Metabolites identified in pyloric caeca of wild-caught Kyphosus cinerascens (sea chub)

Kyphosus cinerascens is a herbivorous sea chub (rudderfish) that feeds on seaweeds and relies on gut microbes to help break them down. Pyloric caeca are finger-like pouches where the stomach joins the intestine; they add surface for digestion and absorption. Contents and tissue of the caeca were taken from fish caught in the wild off Hawaii, eating their natural diet, and profiled by untargeted LC-MS/MS with spectral library matching.

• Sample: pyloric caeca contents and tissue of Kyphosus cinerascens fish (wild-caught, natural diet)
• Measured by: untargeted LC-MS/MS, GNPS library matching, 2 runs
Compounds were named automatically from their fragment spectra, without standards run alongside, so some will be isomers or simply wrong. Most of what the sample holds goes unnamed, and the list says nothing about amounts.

Glycerophosphocholine: identified in 2 of 2 runs; Histidine: identified in 2 of 2 runs; N6-Succinyladenosine: identified in 2 of 2 runs; Tryptophan: identified in 2 of 2 runs; Tyrosine: identified in 2 of 2 runs; Adenosine: identified in 1 of 2 runs; Glu-Tyr: identified in 1 of 2 runs; Guanine: identified in 1 of 2 runs; N-Lactoyl-phenylalanine: identified in 1 of 2 runs; Nicotinamide: identified in 1 of 2 runs; Phenylalanyl-tryptophan: identified in 1 of 2 runs.

Many of the named compounds are free aromatic amino acids (tryptophan, tyrosine) and histidine, together with short dipeptides such as Glu-Tyr and Phe-Trp, consistent with protein digestion in the caeca. Glycerophosphocholine, a breakdown product of membrane phosphatidylcholine, and purine-related compounds (adenosine, guanine, N6-succinyladenosine) also appear. Library matching captures only a small set of metabolites, so absence from this list says little.